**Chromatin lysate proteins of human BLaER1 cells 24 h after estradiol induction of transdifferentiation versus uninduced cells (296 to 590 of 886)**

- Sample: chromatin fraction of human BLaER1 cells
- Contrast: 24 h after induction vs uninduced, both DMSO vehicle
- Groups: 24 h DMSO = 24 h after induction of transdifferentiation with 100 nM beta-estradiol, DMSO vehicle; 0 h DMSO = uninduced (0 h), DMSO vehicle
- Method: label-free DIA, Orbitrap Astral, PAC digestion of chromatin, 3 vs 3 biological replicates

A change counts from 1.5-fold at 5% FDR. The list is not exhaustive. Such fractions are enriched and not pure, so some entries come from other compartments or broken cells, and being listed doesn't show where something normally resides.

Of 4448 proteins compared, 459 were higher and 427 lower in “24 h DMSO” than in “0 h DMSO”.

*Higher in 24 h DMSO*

| Gene | Protein name | Factor | Consistent replicates |
| --- | --- | --- | --- |
| UBE2H | Ubiquitin-conjugating enzyme E2 H | 2.3× | 3/3 |
| LRRC8C | Volume-regulated anion channel subunit LRRC8C | 2.3× | 3/3 |
| CYCS | Cytochrome c | 2.3× | 3/3 |
| ACTN1 | Alpha-actinin-1 | 2.3× | 3/3 |
| UTRN | Utrophin | 2.3× | 3/3 |
| RAB5A | Ras-related protein Rab-5A | 2.3× | 3/3 |
| GLB1 | Beta-galactosidase | 2.3× | 3/3 |
| PPP1R11 | E3 ubiquitin-protein ligase PPP1R11 | 2.3× | 3/3 |
| SH3GLB1 | Endophilin-B1 | 2.2× | 3/3 |
| TUT4 | Terminal uridylyltransferase 4 | 2.2× | 3/3 |
| SH3BP1 | SH3 domain-binding protein 1 | 2.2× | 3/3 |
| PPIF | Peptidyl-prolyl cis-trans isomerase F, mitochondrial | 2.2× | 3/3 |
| PEPD | Xaa-Pro dipeptidase | 2.2× | 3/3 |
| UQCRB | Cytochrome b-c1 complex subunit 7 | 2.2× | 3/3 |
| SLC25A24 | Mitochondrial adenyl nucleotide antiporter SLC25A24 | 2.2× | 3/3 |
| MAFG | Transcription factor MafG | 2.2× | 3/3 |
| PTPN12 | Tyrosine-protein phosphatase non-receptor type 12 | 2.2× | 3/3 |
| BASP1 | Brain acid soluble protein 1 | 2.2× | 3/3 |
| PRKCSH | Glucosidase 2 subunit beta | 2.2× | 3/3 |
| SP1 | Transcription factor Sp1 | 2.2× | 3/3 |
| STX6 | Syntaxin-6 | 2.2× | 3/3 |
| LIMA1 | LIM domain and actin-binding protein 1 | 2.2× | 3/3 |
| MID1IP1 | Mid1-interacting protein 1 | 2.2× | 3/3 |
| UNC119B | Protein unc-119 homolog B | 2.2× | 3/3 |
| SREK1 | Splicing regulatory glutamine/lysine-rich protein 1 | 2.2× | 3/3 |
| RAD23A | UV excision repair protein RAD23 homolog A | 2.2× | 3/3 |
| CGAS | Cyclic GMP-AMP synthase | 2.2× | 3/3 |
| MAVS | Mitochondrial antiviral-signaling protein | 2.2× | 3/3 |
| CD9 | CD9 antigen | 2.2× | 3/3 |
| VAMP5 | Vesicle-associated membrane protein 5 | 2.2× | 3/3 |
| SNAP23 | Synaptosomal-associated protein 23 | 2.2× | 3/3 |
| TALDO1 | Transaldolase | 2.2× | 3/3 |
| PTMA | Prothymosin alpha | 2.2× | 3/3 |
| HINT2 | Adenosine 5'-monophosphoramidase HINT2 | 2.2× | 3/3 |
| PSME2 | Proteasome activator complex subunit 2 | 2.2× | 3/3 |
| TMX1 | Thioredoxin-related transmembrane protein 1 | 2.2× | 3/3 |
| FXN | Frataxin, mitochondrial | 2.1× | 3/3 |
| PFN1 | Profilin-1 | 2.1× | 3/3 |
| CHMP1A | Charged multivesicular body protein 1a | 2.1× | 3/3 |
| AK2 | Adenylate kinase 2, mitochondrial | 2.1× | 3/3 |
| MLKL | Mixed lineage kinase domain-like protein | 2.1× | 3/3 |
| NAXE | NAD(P)H-hydrate epimerase | 2.1× | 3/3 |
| SH3GL1 | Endophilin-A2 | 2.1× | 3/3 |
| BOD1L1 | Biorientation of chromosomes in cell division protein 1-like 1 | 2.1× | 3/3 |
| GPX4 | Phospholipid hydroperoxide glutathione peroxidase GPX4 | 2.1× | 3/3 |
| SLC44A2 | Choline transporter-like protein 2 | 2.1× | 3/3 |
| ARPC5L | Actin-related protein 2/3 complex subunit 5-like protein | 2.1× | 3/3 |
| FMNL2 | Formin-like protein 2 | 2.1× | 3/3 |
| HSD17B11 | Estradiol 17-beta-dehydrogenase 11 | 2.1× | 3/3 |
| TPI1 | Triosephosphate isomerase | 2.1× | 3/3 |
| MARCKS | Myristoylated alanine-rich C-kinase substrate | 2.1× | 3/3 |
| PAFAH1B2 | Platelet-activating factor acetylhydrolase IB subunit alpha2 | 2.1× | 3/3 |
| NR3C1 | Glucocorticoid receptor | 2.1× | 3/3 |
| STX16 | Syntaxin-16 | 2.1× | 2/2 |
| IMPA2 | Inositol monophosphatase 2 | 2.1× | 3/3 |
| NSFL1C | NSFL1 cofactor p47 | 2.1× | 3/3 |
| QKI | KH domain-containing RNA-binding protein QKI | 2× | 3/3 |
| LTA4H | Leukotriene A-4 hydrolase | 2× | 3/3 |
| RSU1 | Ras suppressor protein 1 | 2× | 3/3 |
| ATP5PF | ATP synthase peripheral stalk subunit F6, mitochondrial | 2× | 3/3 |
| PLIN3 | Perilipin-3 | 2× | 3/3 |
| GSTP1 | Glutathione S-transferase P | 2× | 3/3 |
| COMMD3 | COMM domain-containing protein 3 | 2× | 3/3 |
| ERI1 | 3'-5' exoribonuclease 1 | 2× | 3/3 |
| ATP6V1D | V-type proton ATPase subunit D | 2× | 3/3 |
| MRPS16 | Small ribosomal subunit protein bS16m | 2× | 3/3 |
| FGD3 | FYVE, RhoGEF and PH domain-containing protein 3 | 2× | 3/3 |
| ARHGAP45 | Rho GTPase-activating protein 45 | 2× | 3/3 |
| ITGA5 | Integrin alpha-5 | 2× | 3/3 |
| COX6C | Cytochrome c oxidase subunit 6C | 2× | 3/3 |
| PSME1 | Proteasome activator complex subunit 1 | 2× | 3/3 |
| TMSB10 | Thymosin beta-10 | 2× | 3/3 |
| RCN1 | Reticulocalbin-1 | 2× | 3/3 |
| POLR2F | DNA-directed RNA polymerases I, II, and III subunit RPABC2 | 2× | 3/3 |
| SDHAF2 | Succinate dehydrogenase assembly factor 2, mitochondrial | 2× | 3/3 |
| ANP32B | Acidic leucine-rich nuclear phosphoprotein 32 family member B | 2× | 3/3 |
| GOT1 | Aspartate aminotransferase, cytoplasmic | 2× | 3/3 |
| ARHGAP25 | Rho GTPase-activating protein 25 | 2× | 3/3 |
| GRIPAP1 | GRIP1-associated protein 1 | 2× | 3/3 |
| TOLLIP | Toll-interacting protein | 2× | 3/3 |
| COX5A | Cytochrome c oxidase subunit 5A, mitochondrial | 1.9× | 3/3 |
| ATP5PD | ATP synthase peripheral stalk subunit d, mitochondrial | 1.9× | 3/3 |
| KGD4 | Alpha-ketoglutarate dehydrogenase component 4 | 1.9× | 3/3 |
| NASP | Nuclear autoantigenic sperm protein | 1.9× | 3/3 |
| SOD1 | Superoxide dismutase [Cu-Zn] | 1.9× | 3/3 |
| HLA-B | HLA class I histocompatibility antigen, B alpha chain | 1.9× | 3/3 |
| ARFIP1 | Arfaptin-1 | 1.9× | 3/3 |
| SP100 | Nuclear autoantigen Sp-100 | 1.9× | 3/3 |
| STMN1 | Stathmin | 1.9× | 3/3 |
| UBE2V1 | Ubiquitin-conjugating enzyme E2 variant 1 | 1.9× | 3/3 |
| ASF1A | Histone chaperone ASF1A | 1.9× | 3/3 |
| SGTA | Small glutamine-rich tetratricopeptide repeat-containing protein alpha | 1.9× | 3/3 |
| GMFB | Glia maturation factor beta | 1.9× | 3/3 |
| NR2C2AP | Nuclear receptor 2C2-associated protein | 1.9× | 3/3 |
| SH3BGRL | Adapter SH3BGRL | 1.9× | 3/3 |
| RASIP1 | Ras-interacting protein 1 | 1.9× | 3/3 |
| ATP5F1D | ATP synthase F(1) complex subunit delta, mitochondrial | 1.9× | 3/3 |
| VASP | Vasodilator-stimulated phosphoprotein | 1.9× | 3/3 |
| P4HB | Protein disulfide-isomerase | 1.9× | 3/3 |
| UBE2V2 | Ubiquitin-conjugating enzyme E2 variant 2 | 1.9× | 3/3 |
| MAP1S | Microtubule-associated protein 1S | 1.9× | 3/3 |
| ACYP1 | Acylphosphatase-1 | 1.9× | 3/3 |
| SASH3 | SAM and SH3 domain-containing protein 3 | 1.9× | 3/3 |
| PPP1R2 | Protein phosphatase inhibitor 2 | 1.9× | 3/3 |
| TMED5 | Transmembrane emp24 domain-containing protein 5 | 1.9× | 3/3 |
| UBE2N | Ubiquitin-conjugating enzyme E2 N | 1.9× | 3/3 |
| CHMP4B | Charged multivesicular body protein 4b | 1.9× | 3/3 |
| COX6A1 | Cytochrome c oxidase subunit 6A1, mitochondrial | 1.9× | 3/3 |
| PXK | PX domain-containing protein kinase-like protein | 1.9× | 3/3 |
| PPP3CA | Protein phosphatase 3 catalytic subunit alpha | 1.9× | 3/3 |
| BLMH | Bleomycin hydrolase | 1.9× | 3/3 |
| DLG3 | Disks large homolog 3 | 1.9× | 3/3 |
| CAP1 | Adenylyl cyclase-associated protein 1 | 1.9× | 3/3 |
| GLOD4 | Glyoxalase domain-containing protein 4 | 1.9× | 3/3 |
| PSMD4 | 26S proteasome non-ATPase regulatory subunit 4 | 1.9× | 3/3 |
| ESS2 | Splicing factor ESS-2 homolog | 1.9× | 3/3 |
| SS18 | Protein SSXT | 1.9× | 3/3 |
| SHOC2 | Leucine-rich repeat protein SHOC-2 | 1.9× | 3/3 |
| ASAP1 | Arf-GAP with SH3 domain, ANK repeat and PH domain-containing protein 1 | 1.9× | 3/3 |
| YWHAB | 14-3-3 protein beta/alpha | 1.9× | 3/3 |
| TPT1 | Translationally-controlled tumor protein | 1.9× | 3/3 |
| CSTF2 | Cleavage stimulation factor subunit 2 | 1.9× | 3/3 |
| TACC1 | Transforming acidic coiled-coil-containing protein 1 | 1.9× | 3/3 |
| ERO1A | ERO1-like protein alpha | 1.8× | 3/3 |
| CNPY3 | Protein canopy homolog 3 | 1.8× | 3/3 |
| NCSTN | Nicastrin | 1.8× | 3/3 |
| XRCC4 | DNA repair protein XRCC4 | 1.8× | 3/3 |
| TNFAIP2 | Tumor necrosis factor alpha-induced protein 2 | 1.8× | 3/3 |
| UBQLN4 | Ubiquilin-4 | 1.8× | 3/3 |
| ECHS1 | Enoyl-CoA hydratase, mitochondrial | 1.8× | 3/3 |
| LAMP2 | Lysosome-associated membrane glycoprotein 2 | 1.8× | 2/2 |
| HSPE1 | 10 kDa heat shock protein, mitochondrial | 1.8× | 3/3 |
| GLO1 | Lactoylglutathione lyase | 1.8× | 3/3 |
| PPP4R2 | Serine/threonine-protein phosphatase 4 regulatory subunit 2 | 1.8× | 3/3 |
| MSN | Moesin | 1.8× | 3/3 |
| RPLP1 | Large ribosomal subunit protein P1 | 1.8× | 3/3 |
| SEPHS1 | Selenide, water dikinase 1 | 1.8× | 3/3 |
| PLCB3 | 1-phosphatidylinositol 4,5-bisphosphate phosphodiesterase beta-3 | 1.8× | 3/3 |
| ANP32A | Acidic leucine-rich nuclear phosphoprotein 32 family member A | 1.8× | 3/3 |
| APAF1 | Apoptotic protease-activating factor 1 | 1.8× | 3/3 |
| ERP29 | Endoplasmic reticulum resident protein 29 | 1.8× | 3/3 |
| CFL1 | Cofilin-1 | 1.8× | 3/3 |
| MIF | Macrophage migration inhibitory factor | 1.8× | 3/3 |
| UBL4A | Ubiquitin-like protein 4A | 1.8× | 3/3 |
| RAD23B | UV excision repair protein RAD23 homolog B | 1.8× | 3/3 |
| LSM3 | U6 snRNA-associated Sm-like protein LSm3 | 1.8× | 3/3 |
| PURB | Transcriptional regulator protein Pur-beta | 1.8× | 3/3 |

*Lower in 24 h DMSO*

| Gene | Protein | Factor | Consistent replicates |
| --- | --- | --- | --- |
| TRIM25 | E3 ubiquitin/ISG15 ligase TRIM25 | 2× | 3/3 |
| TM9SF4 | Transmembrane 9 superfamily member 4 | 2× | 3/3 |
| MYO1B | Unconventional myosin-Ib | 2× | 3/3 |
| NDC1 | Nucleoporin NDC1 | 2× | 3/3 |
| BOP1 | Ribosome biogenesis protein BOP1 | 2× | 3/3 |
| NIFK | MKI67 FHA domain-interacting nucleolar phosphoprotein | 2× | 3/3 |
| MED17 | Mediator of RNA polymerase II transcription subunit 17 | 2× | 3/3 |
| PYCR3 | Pyrroline-5-carboxylate reductase 3 | 2× | 3/3 |
| FERMT1 | Fermitin family homolog 1 | 2× | 3/3 |
| TRIM72 | Tripartite motif-containing protein 72 | 2× | 3/3 |
| AGPAT5 | 1-acyl-sn-glycerol-3-phosphate acyltransferase epsilon | 2× | 3/3 |
| INTS13 | Integrator complex subunit 13 | 2× | 3/3 |
| ALDH3A2 | Aldehyde dehydrogenase family 3 member A2 | 2× | 3/3 |
| BRIX1 | Ribosome biogenesis protein BRX1 homolog | 2× | 3/3 |
| TTF2 | Transcription termination factor 2 | 2× | 3/3 |
| NOB1 | RNA-binding protein NOB1 | 2× | 3/3 |
| VPS53 | Vacuolar protein sorting-associated protein 53 homolog | 2× | 3/3 |
| CD48 | CD48 antigen | 2× | 3/3 |
| NOL9 | Polynucleotide 5'-hydroxyl-kinase NOL9 | 2× | 3/3 |
| BCR | Breakpoint cluster region protein | 2× | 3/3 |
| TCAF1 | TRPM8 channel-associated factor 1 | 2× | 2/2 |
| ARL1 | ADP-ribosylation factor-like protein 1 | 2× | 3/3 |
| SLC38A5 | Sodium-coupled neutral amino acid transporter 5 | 1.9× | 3/3 |
| EIF4A2 | Eukaryotic initiation factor 4A-II | 1.9× | 3/3 |
| NGLY1 | Peptide-N(4)-(N-acetyl-beta-glucosaminyl)asparagine amidase | 1.9× | 3/3 |
| SMPD4 | Sphingomyelin phosphodiesterase 4 | 1.9× | 3/3 |
| NOP2 | 28S rRNA (cytosine(4447)-C(5))-methyltransferase | 1.9× | 3/3 |
| AP1G2 | AP-1 complex subunit gamma-like 2 | 1.9× | 2/2 |
| MT-ND4 | NADH-ubiquinone oxidoreductase chain 4 | 1.9× | 2/2 |
| MTPAP | Poly(A) RNA polymerase, mitochondrial | 1.9× | 3/3 |
| ABCF2 | ATP-binding cassette sub-family F member 2 | 1.9× | 3/3 |
| MRE11 | Double-strand break repair protein MRE11 | 1.9× | 3/3 |
| NUP160 | Nuclear pore complex protein Nup160 | 1.9× | 3/3 |
| ABCB7 | Iron-sulfur clusters transporter ABCB7, mitochondrial | 1.9× | 3/3 |
| FTSJ3 | pre-rRNA 2'-O-ribose RNA methyltransferase FTSJ3 | 1.9× | 3/3 |
| NUP133 | Nuclear pore complex protein Nup133 | 1.9× | 3/3 |
| SLAMF1 | Signaling lymphocytic activation molecule | 1.9× | 3/3 |
| SCFD1 | Sec1 family domain-containing protein 1 | 1.9× | 3/3 |
| DHX30 | ATP-dependent RNA helicase DHX30 | 1.9× | 3/3 |
| NFIX | Nuclear factor 1 X-type | 1.9× | 3/3 |
| SKIC2 | Superkiller complex protein 2 | 1.9× | 3/3 |
| NCF4 | Neutrophil cytosol factor 4 | 1.9× | 3/3 |
| GNL3 | Guanine nucleotide-binding protein-like 3 | 1.9× | 3/3 |
| GPSM1 | G-protein-signaling modulator 1 | 1.9× | 3/3 |
| ZMIZ1 | Zinc finger MIZ domain-containing protein 1 | 1.9× | 3/3 |
| TBL1XR1 | F-box-like/WD repeat-containing protein TBL1XR1 | 1.9× | 3/3 |
| ABCC4 | ATP-binding cassette sub-family C member 4 | 1.9× | 3/3 |
| ANKLE2 | Ankyrin repeat and LEM domain-containing protein 2 | 1.9× | 3/3 |
| PPP3CC | Serine/threonine-protein phosphatase 2B catalytic subunit gamma isoform | 1.9× | 3/3 |
| ZNF512 | Zinc finger protein 512 | 1.9× | 3/3 |
| PRPF6 | Pre-mRNA-processing factor 6 | 1.9× | 3/3 |
| PRPF8 | Pre-mRNA-processing-splicing factor 8 | 1.9× | 3/3 |
| FASN | Fatty acid synthase | 1.9× | 3/3 |
| UTP20 | Small subunit processome component 20 homolog | 1.9× | 2/2 |
| DDX20 | Probable ATP-dependent RNA helicase DDX20 | 1.9× | 3/3 |
| NUP107 | Nuclear pore complex protein Nup107 | 1.9× | 3/3 |
| C12orf57 | Protein C10 | 1.9× | 3/3 |
| NOC2L | Nucleolar complex protein 2 homolog | 1.9× | 3/3 |
| ABCC1 | Multidrug resistance-associated protein 1 | 1.9× | 2/2 |
| PI4KA | Phosphatidylinositol 4-kinase alpha | 1.9× | 3/3 |
| CDK5 | Cyclin-dependent kinase 5 | 1.9× | 3/3 |
| RRP9 | U3 small nucleolar RNA-interacting protein 2 | 1.8× | 3/3 |
| GLG1 | Golgi apparatus protein 1 | 1.8× | 3/3 |
| IKZF1 | DNA-binding protein Ikaros | 1.8× | 3/3 |
| LRRC14B | Leucine-rich repeat-containing protein 14B | 1.8× | 2/2 |
| RPL6 | Large ribosomal subunit protein eL6 | 1.8× | 3/3 |
| KEAP1 | Kelch-like ECH-associated protein 1 | 1.8× | 3/3 |
| RPL22L1 | Ribosomal protein eL22-like | 1.8× | 3/3 |
| RRM2 | Ribonucleoside-diphosphate reductase subunit M2 | 1.8× | 3/3 |
| NUP155 | Nuclear pore complex protein Nup155 | 1.8× | 3/3 |
| PTP4A2 | Protein tyrosine phosphatase type IVA 2 | 1.8× | 3/3 |
| MCM7 | DNA replication licensing factor MCM7 | 1.8× | 3/3 |
| DCAF7 | DDB1- and CUL4-associated factor 7 | 1.8× | 3/3 |
| TUBG1 | Tubulin gamma-1 chain | 1.8× | 3/3 |
| ZNF384 | Zinc finger protein 384 | 1.8× | 3/3 |
| DDX18 | ATP-dependent RNA helicase DDX18 | 1.8× | 3/3 |
| MKRN2 | E3 ubiquitin-protein ligase makorin-2 | 1.8× | 3/3 |
| KDM2A | Lysine-specific demethylase 2A | 1.8× | 3/3 |
| EBNA1BP2 | Probable rRNA-processing protein EBP2 | 1.8× | 3/3 |
| DHX36 | ATP-dependent DNA/RNA helicase DHX36 | 1.8× | 3/3 |
| SLC39A14 | Metal cation symporter ZIP14 | 1.8× | 3/3 |
| GMDS | GDP-mannose 4,6 dehydratase | 1.8× | 3/3 |
| MORF4L2 | Mortality factor 4-like protein 2 | 1.8× | 3/3 |
| RBM12B | RNA-binding protein 12B | 1.8× | 3/3 |
| ERLIN2 | Erlin-2 | 1.8× | 3/3 |
| BUB1B | Mitotic checkpoint serine/threonine-protein kinase BUB1 beta | 1.8× | 3/3 |
| MED20 | Mediator of RNA polymerase II transcription subunit 20 | 1.8× | 3/3 |
| NOP56 | Nucleolar protein 56 | 1.8× | 3/3 |
| NOPCHAP1 | NOP protein chaperone 1 | 1.8× | 2/2 |
| LRRC40 | Leucine-rich repeat-containing protein 40 | 1.8× | 3/3 |
| PGAM5 | Serine/threonine-protein phosphatase PGAM5, mitochondrial | 1.8× | 3/3 |
| SCML2 | Sex comb on midleg-like protein 2 | 1.8× | 3/3 |
| PUM3 | Pumilio homolog 3 | 1.8× | 3/3 |
| RBM34 | RNA-binding protein 34 | 1.8× | 3/3 |
| TMED4 | Transmembrane emp24 domain-containing protein 4 | 1.8× | 3/3 |
| SACM1L | Phosphatidylinositol-3-phosphatase SAC1 | 1.8× | 3/3 |
| PHF6 | PHD finger protein 6 | 1.8× | 3/3 |
| ASCC3 | Activating signal cointegrator 1 complex subunit 3 | 1.7× | 3/3 |
| DNAAF10 | Dynein axonemal assembly factor 10 | 1.7× | 3/3 |
| SMARCD1 | SWI/SNF-related matrix-associated actin-dependent regulator of chromatin subfamily D member 1 | 1.7× | 3/3 |
| HELLS | Lymphoid-specific helicase | 1.7× | 3/3 |
| RPL17 | Large ribosomal subunit protein uL22 | 1.7× | 3/3 |
| METTL16 | RNA N(6)-adenosine-methyltransferase METTL16 | 1.7× | 3/3 |
| PPP1CC | Serine/threonine-protein phosphatase PP1-gamma catalytic subunit | 1.7× | 3/3 |
| UNG | Uracil-DNA glycosylase | 1.7× | 3/3 |
| CHEK1 | Serine/threonine-protein kinase Chk1 | 1.7× | 3/3 |
| RDH11 | Retinol dehydrogenase 11 | 1.7× | 3/3 |
| OGT | UDP-N-acetylglucosamine--peptide N-acetylglucosaminyltransferase 110 kDa subunit | 1.7× | 3/3 |
| HPF1 | Histone PARylation factor 1 | 1.7× | 3/3 |
| RSL1D1 | Ribosomal L1 domain-containing protein 1 | 1.7× | 3/3 |
| PPWD1 | Peptidylprolyl isomerase domain and WD repeat-containing protein 1 | 1.7× | 3/3 |
| NDUFA9 | NADH dehydrogenase [ubiquinone] 1 alpha subcomplex subunit 9, mitochondrial | 1.7× | 3/3 |
| PRKAA1 | 5'-AMP-activated protein kinase catalytic subunit alpha-1 | 1.7× | 3/3 |
| NUP88 | Nuclear pore complex protein Nup88 | 1.7× | 3/3 |
| CASP2 | Caspase-2 | 1.7× | 3/3 |
| CNOT6 | CCR4-NOT transcription complex subunit 6 | 1.7× | 3/3 |
| CALD1 | Caldesmon | 1.7× | 3/3 |
| RPL15 | Large ribosomal subunit protein eL15 | 1.7× | 3/3 |
| PYGB | Glycogen phosphorylase, brain form | 1.7× | 3/3 |
| TMX2 | Thioredoxin-related transmembrane protein 2 | 1.7× | 3/3 |
| EXOC1 | Exocyst complex component 1 | 1.7× | 3/3 |
| WDR33 | pre-mRNA 3' end processing protein WDR33 | 1.7× | 3/3 |
| SNRNP200 | U5 small nuclear ribonucleoprotein 200 kDa helicase | 1.7× | 3/3 |
| RPL4 | Large ribosomal subunit protein uL4 | 1.7× | 3/3 |
| STT3A | Dolichyl-diphosphooligosaccharide--protein glycosyltransferase subunit STT3A | 1.7× | 3/3 |
| ATAD3A | ATPase family AAA domain-containing protein 3A | 1.7× | 3/3 |
| IARS1 | Isoleucine--tRNA ligase, cytoplasmic | 1.7× | 3/3 |
| TBL2 | Transducin beta-like protein 2 | 1.7× | 3/3 |
| SNRNP40 | U5 small nuclear ribonucleoprotein 40 kDa protein | 1.7× | 3/3 |
| ESYT2 | Extended synaptotagmin-2 | 1.7× | 3/3 |
| ERLIN1 | Erlin-1 | 1.7× | 3/3 |
| DDX47 | Probable ATP-dependent RNA helicase DDX47 | 1.7× | 3/3 |
| POLE | DNA polymerase epsilon catalytic subunit A | 1.7× | 3/3 |
| STT3B | Dolichyl-diphosphooligosaccharide--protein glycosyltransferase subunit STT3B | 1.7× | 3/3 |
| TMEM33 | Transmembrane protein 33 | 1.7× | 3/3 |
| RPL13 | Large ribosomal subunit protein eL13 | 1.7× | 3/3 |
| ZAP70 | Tyrosine-protein kinase ZAP-70 | 1.7× | 3/3 |
| BAZ1A | Bromodomain adjacent to zinc finger domain protein 1A | 1.7× | 3/3 |
| WDR11 | WD repeat-containing protein 11 | 1.7× | 3/3 |
| PYCR1 | Pyrroline-5-carboxylate reductase 1, mitochondrial | 1.7× | 3/3 |
| MAGT1 | Dolichyl-diphosphooligosaccharide--protein glycosyltransferase subunit MAGT1 | 1.7× | 3/3 |
| PCID2 | PCI domain-containing protein 2 | 1.7× | 3/3 |
| BMI1 | Polycomb complex protein BMI-1 | 1.7× | 3/3 |
| RPL7 | Large ribosomal subunit protein uL30 | 1.7× | 3/3 |
| TRRAP | Transformation/transcription domain-associated protein | 1.7× | 3/3 |
| ZNRD2 | Protein ZNRD2 | 1.7× | 3/3 |
| SAMM50 | Sorting and assembly machinery component 50 homolog | 1.7× | 3/3 |
| PRKDC | DNA-dependent protein kinase catalytic subunit | 1.7× | 3/3 |